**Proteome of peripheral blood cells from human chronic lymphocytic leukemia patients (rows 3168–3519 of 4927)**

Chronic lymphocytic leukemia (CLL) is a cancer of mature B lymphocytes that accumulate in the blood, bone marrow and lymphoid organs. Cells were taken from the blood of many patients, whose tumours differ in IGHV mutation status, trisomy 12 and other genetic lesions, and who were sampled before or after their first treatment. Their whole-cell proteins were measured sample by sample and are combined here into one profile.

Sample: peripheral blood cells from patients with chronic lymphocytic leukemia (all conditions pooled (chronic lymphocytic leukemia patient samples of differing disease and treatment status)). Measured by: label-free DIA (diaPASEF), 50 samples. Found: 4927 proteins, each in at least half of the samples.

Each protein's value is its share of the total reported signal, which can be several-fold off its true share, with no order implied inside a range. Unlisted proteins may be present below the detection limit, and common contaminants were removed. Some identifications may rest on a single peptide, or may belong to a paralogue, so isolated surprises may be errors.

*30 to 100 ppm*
{"Symbol": "AACS", "Description": "Acetoacetyl-CoA synthetase"}
{"Symbol": "ABHD11", "Description": "sn-1-specific diacylglycerol lipase ABHD11"}
{"Symbol": "ABHD16A", "Description": "Phosphatidylserine lipase ABHD16A"}
{"Symbol": "ACOT8", "Description": "Acyl-coenzyme A thioesterase 8"}
{"Symbol": "ACSL5", "Description": "Long-chain-fatty-acid--CoA ligase 5"}
{"Symbol": "ACTA1", "Description": "Actin, alpha skeletal muscle"}
{"Symbol": "ACTR10", "Description": "Actin-related protein 10"}
{"Symbol": "ACYP2", "Description": "Acylphosphatase-2"}
{"Symbol": "ADA2", "Description": "Adenosine deaminase 2"}
{"Symbol": "AGAP2", "Description": "Arf-GAP with GTPase, ANK repeat and PH domain-containing protein 2"}
{"Symbol": "AGO2", "Description": "Protein argonaute-2"}
{"Symbol": "AHCYL1", "Description": "S-adenosylhomocysteine hydrolase-like protein 1"}
{"Symbol": "ALG8", "Description": "Dolichyl pyrophosphate Glc1Man9GlcNAc2 alpha-1,3-glucosyltransferase"}
{"Symbol": "ANAPC4", "Description": "Anaphase-promoting complex subunit 4"}
{"Symbol": "AP1S3", "Description": "AP-1 complex subunit sigma-3"}
{"Symbol": "APOC3", "Description": "Apolipoprotein C-III"}
{"Symbol": "APOL2", "Description": "Apolipoprotein L2"}
{"Symbol": "ARID1B", "Description": "AT-rich interactive domain-containing protein 1B"}
{"Symbol": "ARID4B", "Description": "AT-rich interactive domain-containing protein 4B"}
{"Symbol": "ARMC6", "Description": "Armadillo repeat-containing protein 6"}
{"Symbol": "ARMC8", "Description": "Armadillo repeat-containing protein 8"}
{"Symbol": "ARMCX3", "Description": "Armadillo repeat-containing X-linked protein 3"}
{"Symbol": "ARMT1", "Description": "Damage-control phosphatase ARMT1"}
{"Symbol": "ATG5", "Description": "Autophagy protein 5"}
{"Symbol": "ATP1B1", "Description": "Sodium/potassium-transporting ATPase subunit beta-1"}
{"Symbol": "ATXN3", "Description": "Ataxin-3"}
{"Symbol": "BAG5", "Description": "BAG family molecular chaperone regulator 5"}
{"Symbol": "BAK1", "Description": "Bcl-2 homologous antagonist/killer"}
{"Symbol": "BCAS4", "Description": "Breast carcinoma-amplified sequence 4"}
{"Symbol": "BCL2L11", "Description": "Bcl-2-like protein 11"}
{"Symbol": "BLOC1S3", "Description": "Biogenesis of lysosome-related organelles complex 1 subunit 3"}
{"Symbol": "BORCS6", "Description": "BLOC-1-related complex subunit 6"}
{"Symbol": "BRD8", "Description": "Bromodomain-containing protein 8"}
{"Symbol": "BRMS1", "Description": "Breast cancer metastasis-suppressor 1"}
{"Symbol": "BUD23", "Description": "18S rRNA (guanine-N(7))-methyltransferase"}
{"Symbol": "BZW2", "Description": "eIF5-mimic protein 1"}
{"Symbol": "C19orf12", "Description": "Protein C19orf12"}
{"Symbol": "CARM1", "Description": "Histone-arginine methyltransferase CARM1"}
{"Symbol": "CBL", "Description": "E3 ubiquitin-protein ligase CBL"}
{"Symbol": "CCDC127", "Description": "Coiled-coil domain-containing protein 127"}
{"Symbol": "CCDC25", "Description": "Coiled-coil domain-containing protein 25"}
{"Symbol": "CCDC88A", "Description": "Girdin"}
{"Symbol": "CCDC90B", "Description": "Coiled-coil domain-containing protein 90B, mitochondrial"}
{"Symbol": "CCDC97", "Description": "Coiled-coil domain-containing protein 97"}
{"Symbol": "CCNY", "Description": "Cyclin-Y"}
{"Symbol": "CD200", "Description": "OX-2 membrane glycoprotein"}
{"Symbol": "CD27", "Description": "CD27 antigen"}
{"Symbol": "CD82", "Description": "CD82 antigen"}
{"Symbol": "CEBPZ", "Description": "CCAAT/enhancer-binding protein zeta"}
{"Symbol": "CHCHD1", "Description": "Small ribosomal subunit protein mS37"}
{"Symbol": "CHEK2", "Description": "Serine/threonine-protein kinase Chk2"}
{"Symbol": "CHMP3", "Description": "Charged multivesicular body protein 3"}
{"Symbol": "CHMP6", "Description": "Charged multivesicular body protein 6"}
{"Symbol": "CHURC1", "Description": "Protein Churchill"}
{"Symbol": "CLASP2", "Description": "CLIP-associating protein 2"}
{"Symbol": "CLN6", "Description": "Ceroid-lipofuscinosis neuronal protein 6"}
{"Symbol": "COMMD9", "Description": "COMM domain-containing protein 9"}
{"Symbol": "COPS6", "Description": "COP9 signalosome complex subunit 6"}
{"Symbol": "COQ9", "Description": "Ubiquinone biosynthesis protein COQ9, mitochondrial"}
{"Symbol": "CR2", "Description": "Complement receptor type 2"}
{"Symbol": "CRBN", "Description": "Protein cereblon"}
{"Symbol": "CTSA", "Description": "Lysosomal protective protein"}
{"Symbol": "CUL5", "Description": "Cullin-5"}
{"Symbol": "CWC27", "Description": "Spliceosome-associated protein CWC27 homolog"}
{"Symbol": "DDB2", "Description": "DNA damage-binding protein 2"}
{"Symbol": "DDX54", "Description": "ATP-dependent RNA helicase DDX54"}
{"Symbol": "DDX56", "Description": "Probable ATP-dependent RNA helicase DDX56"}
{"Symbol": "DDX60", "Description": "Probable ATP-dependent RNA helicase DDX60"}
{"Symbol": "DHODH", "Description": "Dihydroorotate dehydrogenase (quinone), mitochondrial"}
{"Symbol": "DHX38", "Description": "Pre-mRNA-splicing factor ATP-dependent RNA helicase PRP16"}
{"Symbol": "DIP2B", "Description": "Disco-interacting protein 2 homolog B"}
{"Symbol": "DNAH5", "Description": "Dynein axonemal heavy chain 5"}
{"Symbol": "DNAJB2", "Description": "DnaJ homolog subfamily B member 2"}
{"Symbol": "DNAJC10", "Description": "DnaJ homolog subfamily C member 10"}
{"Symbol": "DNTTIP2", "Description": "Deoxynucleotidyltransferase terminal-interacting protein 2"}
{"Symbol": "DRG2", "Description": "Developmentally-regulated GTP-binding protein 2"}
{"Symbol": "DTX3L", "Description": "E3 ubiquitin-protein ligase DTX3L"}
{"Symbol": "DYNC1LI2", "Description": "Cytoplasmic dynein 1 light intermediate chain 2"}
{"Symbol": "DYNLL2", "Description": "Dynein light chain 2, cytoplasmic"}
{"Symbol": "DYRK1A", "Description": "Dual specificity tyrosine-phosphorylation-regulated kinase 1A"}
{"Symbol": "ECI2", "Description": "Enoyl-CoA delta isomerase 2"}
{"Symbol": "EHMT1", "Description": "Histone-lysine N-methyltransferase EHMT1"}
{"Symbol": "EIF2A", "Description": "Eukaryotic translation initiation factor 2A"}
{"Symbol": "EMC4", "Description": "ER membrane protein complex subunit 4"}
{"Symbol": "EPN1", "Description": "Epsin-1"}
{"Symbol": "EPS8L2", "Description": "Epidermal growth factor receptor kinase substrate 8-like protein 2"}
{"Symbol": "ERCC2", "Description": "General transcription and DNA repair factor IIH helicase subunit XPD"}
{"Symbol": "EXOC2", "Description": "Exocyst complex component 2"}
{"Symbol": "EXOC7", "Description": "Exocyst complex component 7"}
{"Symbol": "FAM168B", "Description": "Myelin-associated neurite-outgrowth inhibitor"}
{"Symbol": "FAM50A", "Description": "Protein FAM50A"}
{"Symbol": "FBXO22", "Description": "F-box only protein 22"}
{"Symbol": "FBXO7", "Description": "F-box only protein 7"}
{"Symbol": "FCMR", "Description": "Immunoglobulin mu Fc receptor"}
{"Symbol": "FCN1", "Description": "Ficolin-1"}
{"Symbol": "FKBP11", "Description": "Peptidyl-prolyl cis-trans isomerase FKBP11"}
{"Symbol": "FOXO1", "Description": "Forkhead box protein O1"}
{"Symbol": "FOXP1", "Description": "Forkhead box protein P1"}
{"Symbol": "GADD45GIP1", "Description": "Large ribosomal subunit protein mL64"}
{"Symbol": "GATC", "Description": "Glutamyl-tRNA(Gln) amidotransferase subunit C, mitochondrial"}
{"Symbol": "GLG1", "Description": "Golgi apparatus protein 1"}
{"Symbol": "GP1BB", "Description": "Platelet glycoprotein Ib beta chain"}
{"Symbol": "GPM6A", "Description": "Neuronal membrane glycoprotein M6-a"}
{"Symbol": "GRIPAP1", "Description": "GRIP1-associated protein 1"}
{"Symbol": "GRK6", "Description": "G protein-coupled receptor kinase 6"}
{"Symbol": "GRN", "Description": "Progranulin"}
{"Symbol": "GSK3A", "Description": "Glycogen synthase kinase-3 alpha"}
{"Symbol": "GTF3C2", "Description": "General transcription factor 3C polypeptide 2"}
{"Symbol": "GZMH", "Description": "Granzyme H"}
{"Symbol": "HACD3", "Description": "Very-long-chain (3R)-3-hydroxyacyl-CoA dehydratase 3"}
{"Symbol": "HBD", "Description": "Hemoglobin subunit delta"}
{"Symbol": "HDAC6", "Description": "Protein deacetylase HDAC6"}
{"Symbol": "HDDC3", "Description": "Guanosine-3',5'-bis(diphosphate) 3'-pyrophosphohydrolase MESH1"}
{"Symbol": "HEXA", "Description": "Beta-hexosaminidase subunit alpha"}
{"Symbol": "HIRA", "Description": "Protein HIRA"}
{"Symbol": "HIRIP3", "Description": "HIRA-interacting protein 3"}
{"Symbol": "HLA-DMA", "Description": "HLA class II histocompatibility antigen, DM alpha chain"}
{"Symbol": "HLA-DQA1", "Description": "HLA class II histocompatibility antigen, DQ alpha 1 chain"}
{"Symbol": "HSPA1L", "Description": "Heat shock 70 kDa protein 1-like"}
{"Symbol": "HSPBP1", "Description": "Hsp70-binding protein 1"}
{"Symbol": "HYPK", "Description": "Huntingtin-interacting protein K"}
{"Symbol": "ICAM2", "Description": "Intercellular adhesion molecule 2"}
{"Symbol": "IDE", "Description": "Insulin-degrading enzyme"}
{"Symbol": "IDI1", "Description": "Isopentenyl-diphosphate Delta-isomerase 1"}
{"Symbol": "IFT27", "Description": "Intraflagellar transport protein 27 homolog"}
{"Symbol": "INIP", "Description": "SOSS complex subunit C"}
{"Symbol": "INO80E", "Description": "INO80 complex subunit E"}
{"Symbol": "INTS10", "Description": "Integrator complex subunit 10"}
{"Symbol": "IRF5", "Description": "Interferon regulatory factor 5"}
{"Symbol": "ITPK1", "Description": "Inositol-tetrakisphosphate 1-kinase"}
{"Symbol": "JTB", "Description": "Protein JTB"}
{"Symbol": "JUND", "Description": "Transcription factor JunD"}
{"Symbol": "KAT6B", "Description": "Histone acetyltransferase KAT6B"}
{"Symbol": "KAT8", "Description": "Histone acetyltransferase KAT8"}
{"Symbol": "KHDRBS2", "Description": "KH domain-containing, RNA-binding, signal transduction-associated protein 2"}
{"Symbol": "KLF13", "Description": "Krueppel-like factor 13"}
{"Symbol": "KPNA4", "Description": "Importin subunit alpha-3"}
{"Symbol": "KRI1", "Description": "Protein KRI1 homolog"}
{"Symbol": "L2HGDH", "Description": "L-2-hydroxyglutarate dehydrogenase, mitochondrial"}
{"Symbol": "LACTB2", "Description": "Endoribonuclease LACTB2"}
{"Symbol": "LEMD3", "Description": "Inner nuclear membrane protein Man1"}
{"Symbol": "LGALS3", "Description": "Galectin-3"}
{"Symbol": "LIG4", "Description": "DNA ligase 4"}
{"Symbol": "LIPA", "Description": "Lysosomal acid lipase/cholesteryl ester hydrolase"}
{"Symbol": "LPGAT1", "Description": "Acyl-CoA:lysophosphatidylglycerol acyltransferase 1"}
{"Symbol": "LRCH3", "Description": "DISP complex protein LRCH3"}
{"Symbol": "LSS", "Description": "Lanosterol synthase"}
{"Symbol": "LUC7L", "Description": "Putative RNA-binding protein Luc7-like 1"}
{"Symbol": "LZIC", "Description": "Protein LZIC"}
{"Symbol": "MACROH2A2", "Description": "Core histone macro-H2A.2"}
{"Symbol": "MAD1L1", "Description": "Mitotic spindle assembly checkpoint protein MAD1"}
{"Symbol": "MAIP1", "Description": "m-AAA protease-interacting protein 1, mitochondrial"}
{"Symbol": "MAK16", "Description": "Protein MAK16 homolog"}
{"Symbol": "MAN2B1", "Description": "Lysosomal alpha-mannosidase"}
{"Symbol": "MAPK9", "Description": "Mitogen-activated protein kinase 9"}
{"Symbol": "MARK2", "Description": "Serine/threonine-protein kinase MARK2"}
{"Symbol": "MBD4", "Description": "Methyl-CpG-binding domain protein 4"}
{"Symbol": "MCMBP", "Description": "Mini-chromosome maintenance complex-binding protein"}
{"Symbol": "MECR", "Description": "Enoyl-[acyl-carrier-protein] reductase, mitochondrial"}
{"Symbol": "MED20", "Description": "Mediator of RNA polymerase II transcription subunit 20"}
{"Symbol": "MEPCE", "Description": "7SK snRNA methylphosphate capping enzyme"}
{"Symbol": "METTL16", "Description": "RNA N(6)-adenosine-methyltransferase METTL16"}
{"Symbol": "MIA2", "Description": "Melanoma inhibitory activity protein 2"}
{"Symbol": "MIS12", "Description": "Protein MIS12 homolog"}
{"Symbol": "MLF2", "Description": "Myeloid leukemia factor 2"}
{"Symbol": "MRGBP", "Description": "MRG/MORF4L-binding protein"}
{"Symbol": "MRPL23", "Description": "Large ribosomal subunit protein uL23m"}
{"Symbol": "MRPL37", "Description": "Large ribosomal subunit protein mL37"}
{"Symbol": "MRPS2", "Description": "Small ribosomal subunit protein uS2m"}
{"Symbol": "MRPS28", "Description": "Small ribosomal subunit protein bS1m"}
{"Symbol": "MRPS34", "Description": "Small ribosomal subunit protein mS34"}
{"Symbol": "MSH2", "Description": "DNA mismatch repair protein Msh2"}
{"Symbol": "MYD88", "Description": "Myeloid differentiation primary response protein MyD88"}
{"Symbol": "MZT2B/MZT2A", "Description": "Mitotic-spindle organizing protein 2B"}
{"Symbol": "NADSYN1", "Description": "Glutamine-dependent NAD(+) synthetase"}
{"Symbol": "NAPG", "Description": "Gamma-soluble NSF attachment protein"}
{"Symbol": "NCF1", "Description": "Neutrophil cytosol factor 1"}
{"Symbol": "NFYC", "Description": "Nuclear transcription factor Y subunit gamma"}
{"Symbol": "NKAP", "Description": "NF-kappa-B-activating protein"}
{"Symbol": "NLRX1", "Description": "NLR family member X1"}
{"Symbol": "NME6", "Description": "Nucleoside diphosphate kinase 6"}
{"Symbol": "NMRAL1", "Description": "NmrA-like family domain-containing protein 1"}
{"Symbol": "NOL11", "Description": "Nucleolar protein 11"}
{"Symbol": "NOP16", "Description": "Nucleolar protein 16"}
{"Symbol": "NPTN", "Description": "Neuroplastin"}
{"Symbol": "NR2C2AP", "Description": "Nuclear receptor 2C2-associated protein"}
{"Symbol": "NR3C1", "Description": "Glucocorticoid receptor"}
{"Symbol": "NRBP1", "Description": "Nuclear receptor-binding protein"}
{"Symbol": "NSMCE1", "Description": "Non-structural maintenance of chromosomes element 1 homolog"}
{"Symbol": "NUB1", "Description": "NEDD8 ultimate buster 1"}
{"Symbol": "NUDT1", "Description": "Oxidized purine nucleoside triphosphate hydrolase"}
{"Symbol": "NUMB", "Description": "Protein numb homolog"}
{"Symbol": "NXF1", "Description": "Nuclear RNA export factor 1"}
{"Symbol": "OPA3", "Description": "Optic atrophy 3 protein"}
{"Symbol": "ORMDL2/ORMDL1", "Description": "ORM1-like protein 2"}
{"Symbol": "OTUD6B", "Description": "Deubiquitinase OTUD6B"}
{"Symbol": "OTULIN", "Description": "Ubiquitin thioesterase otulin"}
{"Symbol": "P0DOX5", "Description": "Immunoglobulin gamma-1 heavy chain"}
{"Symbol": "PANK2", "Description": "Pantothenate kinase 2, mitochondrial"}
{"Symbol": "PAPSS1", "Description": "Bifunctional 3'-phosphoadenosine 5'-phosphosulfate synthase 1"}
{"Symbol": "PARL", "Description": "Presenilin-associated rhomboid-like protein, mitochondrial"}
{"Symbol": "PARP4", "Description": "Protein mono-ADP-ribosyltransferase PARP4"}
{"Symbol": "PARP9", "Description": "Protein mono-ADP-ribosyltransferase PARP9"}
{"Symbol": "PCM1", "Description": "Pericentriolar material 1 protein"}
{"Symbol": "PDE6D", "Description": "Retinal rod rhodopsin-sensitive cGMP 3',5'-cyclic phosphodiesterase subunit delta"}
{"Symbol": "PDPK1", "Description": "3-phosphoinositide-dependent protein kinase 1"}
{"Symbol": "PFKFB2", "Description": "6-phosphofructo-2-kinase/fructose-2,6-bisphosphatase 2"}
{"Symbol": "PHF23", "Description": "PHD finger protein 23"}
{"Symbol": "PHIP", "Description": "PH-interacting protein"}
{"Symbol": "PIGR", "Description": "Polymeric immunoglobulin receptor"}
{"Symbol": "PINX1", "Description": "PIN2/TERF1-interacting telomerase inhibitor 1"}
{"Symbol": "PNPLA6", "Description": "Patatin-like phospholipase domain-containing protein 6"}
{"Symbol": "POLR1D", "Description": "DNA-directed RNA polymerases I and III subunit RPAC2"}
{"Symbol": "POLR1F", "Description": "DNA-directed RNA polymerase I subunit RPA43"}
{"Symbol": "POLR1G", "Description": "DNA-directed RNA polymerase I subunit RPA34"}
{"Symbol": "POLR2D", "Description": "DNA-directed RNA polymerase II subunit RPB4"}
{"Symbol": "POLR2M", "Description": "DNA-directed RNA polymerase II subunit GRINL1A, isoforms 4/5"}
{"Symbol": "POP1", "Description": "Ribonucleases P/MRP protein subunit POP1"}
{"Symbol": "PPP1R10", "Description": "Serine/threonine-protein phosphatase 1 regulatory subunit 10"}
{"Symbol": "PPP2CB", "Description": "Serine/threonine-protein phosphatase 2A catalytic subunit beta isoform"}
{"Symbol": "PPP2R5A", "Description": "Serine/threonine-protein phosphatase 2A 56 kDa regulatory subunit alpha isoform"}
{"Symbol": "PPP2R5D", "Description": "Serine/threonine-protein phosphatase 2A 56 kDa regulatory subunit delta isoform"}
{"Symbol": "PPP6R2", "Description": "Serine/threonine-protein phosphatase 6 regulatory subunit 2"}
{"Symbol": "PPP6R3", "Description": "Serine/threonine-protein phosphatase 6 regulatory subunit 3"}
{"Symbol": "PRRC2A", "Description": "Protein PRRC2A"}
{"Symbol": "PTGR2", "Description": "Prostaglandin reductase 2"}
{"Symbol": "PTGR3", "Description": "Prostaglandin reductase 3"}
{"Symbol": "PTPN22", "Description": "Tyrosine-protein phosphatase non-receptor type 22"}
{"Symbol": "PTPRE", "Description": "Receptor-type tyrosine-protein phosphatase epsilon"}
{"Symbol": "RAB30", "Description": "Ras-related protein Rab-30"}
{"Symbol": "RABGAP1", "Description": "Rab GTPase-activating protein 1"}
{"Symbol": "RAD1", "Description": "Cell cycle checkpoint protein RAD1"}
{"Symbol": "RAP2C", "Description": "Ras-related protein Rap-2c"}
{"Symbol": "RBM28", "Description": "RNA-binding protein 28"}
{"Symbol": "RBM33", "Description": "RNA-binding protein 33"}
{"Symbol": "RBM34", "Description": "RNA-binding protein 34"}
{"Symbol": "RCC1L", "Description": "RCC1-like G exchanging factor-like protein"}
{"Symbol": "RENBP", "Description": "N-acylglucosamine 2-epimerase"}
{"Symbol": "RFC1", "Description": "Replication factor C subunit 1"}
{"Symbol": "RHOT2", "Description": "Mitochondrial Rho GTPase 2"}
{"Symbol": "RIOX2", "Description": "Ribosomal oxygenase 2"}
{"Symbol": "RNF31", "Description": "E3 ubiquitin-protein ligase RNF31"}
{"Symbol": "RP2", "Description": "Protein XRP2"}
{"Symbol": "RPS4Y1", "Description": "Small ribosomal subunit protein eS4, Y isoform 1"}
{"Symbol": "RPS6KA1", "Description": "Ribosomal protein S6 kinase alpha-1"}
{"Symbol": "RPS6KA4", "Description": "Ribosomal protein S6 kinase alpha-4"}
{"Symbol": "RSBN1", "Description": "Lysine-specific demethylase 9"}
{"Symbol": "RSF1", "Description": "Remodeling and spacing factor 1"}
{"Symbol": "SAMD1", "Description": "Sterile alpha motif domain-containing protein 1"}
{"Symbol": "SAMD9", "Description": "Sterile alpha motif domain-containing protein 9"}
{"Symbol": "SBNO1", "Description": "Protein strawberry notch homolog 1"}
{"Symbol": "SDCBP", "Description": "Syntenin-1"}
{"Symbol": "SDE2", "Description": "Splicing regulator SDE2"}
{"Symbol": "SEL1L", "Description": "Protein sel-1 homolog 1"}
{"Symbol": "SELENOT", "Description": "Thioredoxin reductase-like selenoprotein T"}
{"Symbol": "SENP3", "Description": "Sentrin-specific protease 3"}
{"Symbol": "SGF29", "Description": "SAGA-associated factor 29"}
{"Symbol": "SGTB", "Description": "Small glutamine-rich tetratricopeptide repeat-containing protein beta"}
{"Symbol": "SHMT1", "Description": "Serine hydroxymethyltransferase, cytosolic"}
{"Symbol": "SHPK", "Description": "Sedoheptulokinase"}
{"Symbol": "SLAIN2", "Description": "SLAIN motif-containing protein 2"}
{"Symbol": "SLC16A1", "Description": "Monocarboxylate transporter 1"}
{"Symbol": "SMARCD1", "Description": "SWI/SNF-related matrix-associated actin-dependent regulator of chromatin subfamily D member 1"}
{"Symbol": "SMC5", "Description": "Structural maintenance of chromosomes protein 5"}
{"Symbol": "SNAP29", "Description": "Synaptosomal-associated protein 29"}
{"Symbol": "SNF8", "Description": "Vacuolar-sorting protein SNF8"}
{"Symbol": "SNX27", "Description": "Sorting nexin-27"}
{"Symbol": "SNX8", "Description": "Sorting nexin-8"}
{"Symbol": "SPTLC1", "Description": "Serine palmitoyltransferase 1"}
{"Symbol": "STAMBP", "Description": "STAM-binding protein"}
{"Symbol": "STIM2", "Description": "Stromal interaction molecule 2"}
{"Symbol": "STX18", "Description": "Syntaxin-18"}
{"Symbol": "STX5", "Description": "Syntaxin-5"}
{"Symbol": "SUMO2", "Description": "Small ubiquitin-related modifier 2"}
{"Symbol": "SZRD1", "Description": "SUZ RNA-binding domain-containing"}
{"Symbol": "TACC3", "Description": "Transforming acidic coiled-coil-containing protein 3"}
{"Symbol": "TAF8", "Description": "Transcription initiation factor TFIID subunit 8"}
{"Symbol": "TBCC", "Description": "Tubulin-specific chaperone C"}
{"Symbol": "TBCD", "Description": "Tubulin-specific chaperone D"}
{"Symbol": "TBRG4", "Description": "FAST kinase domain-containing protein 4"}
{"Symbol": "TCF4", "Description": "Transcription factor 4"}
{"Symbol": "TFCP2", "Description": "Alpha-globin transcription factor CP2"}
{"Symbol": "TFEB", "Description": "Transcription factor EB"}
{"Symbol": "THAP11", "Description": "THAP domain-containing protein 11"}
{"Symbol": "THBS1", "Description": "Thrombospondin-1"}
{"Symbol": "THEMIS2", "Description": "Protein THEMIS2"}
{"Symbol": "THTPA", "Description": "Thiamine-triphosphatase"}
{"Symbol": "TIA1", "Description": "Cytotoxic granule associated RNA binding protein TIA1"}
{"Symbol": "TIMM10B", "Description": "Mitochondrial import inner membrane translocase subunit Tim10 B"}
{"Symbol": "TIMM17B", "Description": "Mitochondrial import inner membrane translocase subunit Tim17-B"}
{"Symbol": "TIMM23/TIMM23B", "Description": "Mitochondrial import inner membrane translocase subunit Tim23"}
{"Symbol": "TMA16", "Description": "Translation machinery-associated protein 16"}
{"Symbol": "TMEM11", "Description": "Transmembrane protein 11, mitochondrial"}
{"Symbol": "TMEM175", "Description": "Endosomal/lysosomal proton channel TMEM175"}
{"Symbol": "TMEM19", "Description": "Transmembrane protein 19"}
{"Symbol": "TMEM192", "Description": "Transmembrane protein 192"}
{"Symbol": "TMEM243", "Description": "Transmembrane protein 243"}
{"Symbol": "TMEM263", "Description": "Transmembrane protein 263"}
{"Symbol": "TMEM70", "Description": "Transmembrane protein 70, mitochondrial"}
{"Symbol": "TMX3", "Description": "Protein disulfide-isomerase TMX3"}
{"Symbol": "TNFRSF13C", "Description": "Tumor necrosis factor receptor superfamily member 13C"}
{"Symbol": "TNPO2", "Description": "Transportin-2"}
{"Symbol": "TOR1A", "Description": "Torsin-1A"}
{"Symbol": "TP53I11", "Description": "Tumor protein p53-inducible protein 11"}
{"Symbol": "TP53I3", "Description": "Quinone oxidoreductase PIG3"}
{"Symbol": "TRABD", "Description": "TraB domain-containing protein"}
{"Symbol": "TRAPPC2/TRAPPC2B", "Description": "Trafficking protein particle complex subunit 2"}
{"Symbol": "TRAPPC3", "Description": "Trafficking protein particle complex subunit 3"}
{"Symbol": "TRAPPC5", "Description": "Trafficking protein particle complex subunit 5"}
{"Symbol": "TRIM33", "Description": "E3 ubiquitin-protein ligase TRIM33"}
{"Symbol": "TRIM38", "Description": "E3 ubiquitin-protein ligase TRIM38"}
{"Symbol": "TRIP4", "Description": "Activating signal cointegrator 1"}
{"Symbol": "TRMT6", "Description": "tRNA (adenine(58)-N(1))-methyltransferase non-catalytic subunit TRM6"}
{"Symbol": "TRMT61A", "Description": "tRNA (adenine(58)-N(1))-methyltransferase catalytic subunit TRMT61A"}
{"Symbol": "TSG101", "Description": "Tumor susceptibility gene 101 protein"}
{"Symbol": "TSPO", "Description": "Translocator protein"}
{"Symbol": "TUBG1", "Description": "Tubulin gamma-1 chain"}
{"Symbol": "TUBGCP2", "Description": "Gamma-tubulin complex component 2"}
{"Symbol": "TUBGCP3", "Description": "Gamma-tubulin complex component 3"}
{"Symbol": "UBE2H", "Description": "Ubiquitin-conjugating enzyme E2 H"}
{"Symbol": "UCHL1", "Description": "Ubiquitin carboxyl-terminal hydrolase isozyme L1"}
{"Symbol": "UGDH", "Description": "UDP-glucose 6-dehydrogenase"}
{"Symbol": "UIMC1", "Description": "BRCA1-A complex subunit RAP80"}
{"Symbol": "UQCC2", "Description": "Ubiquinol-cytochrome c reductase complex assembly factor 2"}
{"Symbol": "USE1", "Description": "Vesicle transport protein USE1"}
{"Symbol": "USP10", "Description": "Ubiquitin carboxyl-terminal hydrolase 10"}
{"Symbol": "USP16", "Description": "Ubiquitin carboxyl-terminal hydrolase 16"}
{"Symbol": "USP4", "Description": "Ubiquitin carboxyl-terminal hydrolase 4"}
{"Symbol": "UTP20", "Description": "Small subunit processome component 20 homolog"}
{"Symbol": "UTP23", "Description": "rRNA-processing protein UTP23 homolog"}
{"Symbol": "VIPAS39", "Description": "Spermatogenesis-defective protein 39 homolog"}
{"Symbol": "VPS33B", "Description": "Vacuolar protein sorting-associated protein 33B"}
{"Symbol": "VPS39", "Description": "Vam6/Vps39-like protein"}
{"Symbol": "VPS45", "Description": "Vacuolar protein sorting-associated protein 45"}
{"Symbol": "VPS51", "Description": "Vacuolar protein sorting-associated protein 51 homolog"}
{"Symbol": "VPS52", "Description": "Vacuolar protein sorting-associated protein 52 homolog"}
{"Symbol": "VRK3", "Description": "Serine/threonine-protein kinase VRK3"}
{"Symbol": "VTI1B", "Description": "Vesicle transport through interaction with t-SNAREs homolog 1B"}
{"Symbol": "WAPL", "Description": "Wings apart-like protein homolog"}
{"Symbol": "WARS2", "Description": "Tryptophan--tRNA ligase, mitochondrial"}
{"Symbol": "WDR26", "Description": "WD repeat-containing protein 26"}
{"Symbol": "WDR3", "Description": "WD repeat-containing protein 3"}
{"Symbol": "WDR70", "Description": "WD repeat-containing protein 70"}
{"Symbol": "XPA", "Description": "DNA repair protein complementing XP-A cells"}
{"Symbol": "YKT6", "Description": "Synaptobrevin homolog YKT6"}
{"Symbol": "ZC3H13", "Description": "Zinc finger CCCH domain-containing protein 13"}
{"Symbol": "ZCCHC17", "Description": "Zinc finger CCHC domain-containing protein 17"}
{"Symbol": "ZMIZ2", "Description": "Zinc finger MIZ domain-containing protein 2"}
{"Symbol": "ZMYM3", "Description": "Zinc finger MYM-type protein 3"}
{"Symbol": "ZNF787", "Description": "Zinc finger protein 787"}
{"Symbol": "ZNF800", "Description": "Zinc finger protein 800"}
{"Symbol": "ZNF830", "Description": "Zinc finger protein 830"}